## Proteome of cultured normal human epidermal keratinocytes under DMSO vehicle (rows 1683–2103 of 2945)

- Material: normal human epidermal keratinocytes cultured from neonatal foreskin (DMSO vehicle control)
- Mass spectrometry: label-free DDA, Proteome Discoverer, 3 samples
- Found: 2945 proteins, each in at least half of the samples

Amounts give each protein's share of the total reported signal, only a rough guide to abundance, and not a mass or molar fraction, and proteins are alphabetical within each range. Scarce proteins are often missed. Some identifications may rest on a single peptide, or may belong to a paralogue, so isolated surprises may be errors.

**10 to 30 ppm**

- ACAA2
- AIMP1
- ANXA11
- ANXA4
- BPNT2
- BZW1
- CASP8
- CAT
- CDIPT
- CLDN6
- CNTN4
- COX5B
- CPD
- CPT2
- CREG1
- CRTAP
- CRYBG1
- CSRP1
- CYB5B
- DDX6
- EMC3
- ENTR1
- EXOSC10
- FERMT1
- GART
- GEMIN4
- GJA1
- GOLGA2
- GPAT4
- GRPEL1
- 40S ribosomal protein S15a (H3BN98)
- HSP90AB2P
- ICMT
- ITGB5
- ITGB6
- L2HGDH
- LAMTOR2
- LGALS3
- LY6E
- LYAR
- LYPD3
- MACF1
- MNS1
- MPST
- MRPL11
- MRPL23
- MRPS16
- MRPS31
- MRRF
- MRTO4
- MYADM
- NARS2
- NCKAP1
- NDUFB6
- NIPSNAP3A
- NOL6
- NUP133
- NUP58
- OLA1
- OMA1
- OS9
- OSTM1
- PGM1
- PIN1
- PLSCR3
- PLXNA1
- POLR2B
- PRMT5
- RBM28
- RPS28
- RRM2B
- RRP9
- SEC62
- SF1
- SH3RF1
- SKIC8
- SLC25A12
- SLC25A23
- SLC4A7
- STRAP
- STX8
- STXBP3
- TEX10
- TMEM106B
- TMEM256-PLSCR3
- TPD52L2
- UQCRB
- VWA8
- WDR3
- WDR43
- YIF1B
- ZNF608
- ZNF844

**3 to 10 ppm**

- ABHD11
- ABHD17B
- ABI1
- ACBD3
- ACP2
- ACSF2
- ADGRE5
- AKAP17A
- AKR1B1
- ANO10
- AOAH
- AP2S1
- APOO
- AQR
- ARHGAP1
- ARHGEF19
- ARMCX3
- ARPC5L
- ASAH1
- ASAP1
- ASH2L
- ATG9A
- ATP4A
- ATP6V1C1
- BACE2
- BBS9
- BCKDHB
- BRD4
- BUB3
- BYSL
- CA12
- CAD
- CAMKK1
- CAV2
- CCDC12
- CCNK
- CD55
- CDS2
- CEBPZ
- CFAP46
- CHCHD1
- CHID1
- CLDN1
- CLDN7
- CLPB
- CLPTM1L
- CMTM6
- COX7A2
- CRELD2
- CRIM1
- CRK
- CSDE1
- CSNK1E
- CSTF1
- CTCF
- CTNNBL1
- CTPS1
- CUEDC2
- CYC1
- CYP2S1
- CYRIB
- DAAM1
- DDX31
- DDX52
- DEGS1
- DHFR2
- DNASE2
- DNTTIP2
- DYNLT2
- EIF2AK2
- EIF2S2
- EIF3L
- EIF4G2
- ELOVL5
- EOGT
- EPCAM
- EPHX1
- ERGIC1
- ERLEC1
- ESF1
- ESRP1
- ETF1
- EXOC5
- EXT2
- FAM210A
- FDXR
- FLOT1
- FLRT3
- FNDC3B
- FNTA
- FXR1
- FYN
- GALNT12
- GALNT7
- GCDH
- GJB3
- GLB1
- GNA15
- GNB4
- GNG5
- GOLIM4
- GOLT1B
- GORASP2
- GOSR2
- GPRC5A
- GPX1
- GRHPR
- GTF2I
- H1-1
- HARS
- HDGFL2
- HDHD5
- HDLBP
- HEATR1
- HGS
- HIP1R
- HMGB1
- HMGCS1
- HSD17B7
- HTATIP2
- IBA57
- IK
- IMP3
- ING4
- INHBB
- ITCH
- ITM2C
- JADE3
- KRAS
- KRBA2
- KRTCAP2
- LARS2
- LASP1
- LCA5
- LEMD3
- LGMN
- LMBRD1
- LOC400499
- LPCAT1
- LRFN4
- LRRC8E
- LSM2
- LYN
- LYRM7
- LZTFL1
- gamma-glutamylcyclotransferase (M0QZK8)
- MAIP1
- MAP1LC3A
- MATN2
- MBD2
- MBOAT2
- MCAM
- ME1
- MEAK7
- MFN1
- MFSD10
- MIX23
- MLF2
- MRE11
- MRPL13
- MRPL19
- MRPL20
- MRPL39
- MRPL44
- MRPL47
- MRPL9
- MRPS10
- MRPS2
- MRPS21
- MRPS5
- MST1R
- MT-ND1
- MT-ND2
- MT-ND4
- MT-ND5
- MTX2
- MYOM2
- NAPRT
- NCAPG2
- NDUFA4
- NDUFS8
- NECTIN1
- NEK5
- NIBAN2
- NIPSNAP2
- NOC2L
- NOC3L
- NOP10
- NOP16
- NOP53
- NPM3
- NT5C2
- NT5DC3
- NUDCD2
- NUDT19
- NUP43
- NUP50
- NUP85
- OR52I2
- PABPN1
- PAFAH1B1
- PALS1
- PAM16
- PCNA
- PDGFRB
- PDIA5
- PDXK
- PGRMC1
- PHF5A
- PHGDH
- PIGS
- PIGT
- PKD2
- PLA2G6
- PLAUR
- PLS1
- PLTP
- POFUT2
- POLR2A
- POLR2E
- POTEB2
- PPA1
- PPIE
- PPP1R18
- PPP2R2A
- PRAF2
- PRCP
- PREB
- PRKACA
- PRP4K
- PRPF3
- PRPF31
- PRSS8
- PSPC1
- PTPN11
- PYGL
- RAB3B
- RAB4A
- RAB6D
- RAD21
- RANBP1
- RAP1BL
- RBM17
- RET
- RMDN3
- RNH1
- RPL37A
- RPS29
- RPS4Y1
- SAFB2
- SCAMP4
- SDC4
- SEC13
- SEC23A
- SELENOT
- SEPTIN9
- SERINC2
- SERINC3
- SHC1
- SLC25A4
- SLC27A4
- SLC2A3
- SLC2A6
- SLC35E1
- SLC39A7
- SNTB2
- SNW1
- SNX17
- SNX3
- SOD1
- SORBS3
- SP100
- SPAG9
- SPPL2A
- SPRY4
- SRC
- SRP9
- SRPK2
- SRRT
- SRSF11
- SSRP1
- STK38
- STXBP2
- SUMO1
- SUMO3
- SYVN1
- TAGLN
- TAMM41
- TANC1
- TBRG4
- TIMP1
- TINAGL1
- TMEM123
- TMEM167A
- TMEM70
- TMEM97
- TNFAIP3
- TNFRSF10A
- TNKS1BP1
- TOMM7
- TOR1A
- TP53I11
- TPP1
- TPP2
- TRABD
- TSG101
- TTK
- TWF1
- TXNDC12
- TXNDC17
- USF1
- USP28
- UTP15
- UVRAG
- UXS1
- VAMP4
- VEZF1
- WARS1
- WBP2
- WWP1
- XRCC4
- YBX3
- YIF1A
- YLPM1
- YWHAQ
- ZC3H14
- ZFPL1
- ZW10